**PC 22:1_20:4**

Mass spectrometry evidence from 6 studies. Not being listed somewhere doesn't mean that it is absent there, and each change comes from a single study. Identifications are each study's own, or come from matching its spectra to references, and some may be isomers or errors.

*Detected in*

basal ganglia (Mus musculus) | 2 studies
cerebellum (Mus musculus) | 2 studies
cerebral cortex (Mus musculus) | 2 studies
hippocampus (Mus musculus) | 2 studies
hypothalamus (Mus musculus) | 2 studies
medulla (Mus musculus) | 2 studies
midbrain (Mus musculus) | 2 studies
olfactory bulb (Mus musculus) | 2 studies
pons (Mus musculus) | 2 studies
thalamus (Mus musculus) | 2 studies
iPSC-derived cardiomyocytes (Homo sapiens) | 1 study
MIA PaCa-2 cells (Homo sapiens) | 1 study
kidney (Mus musculus) | 1 study
liver (Mus musculus) | 1 study

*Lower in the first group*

kidney of 8-10 week old male C57BL/6J mice; Fads2 knockout vs wild type: 2.7-fold (n=3)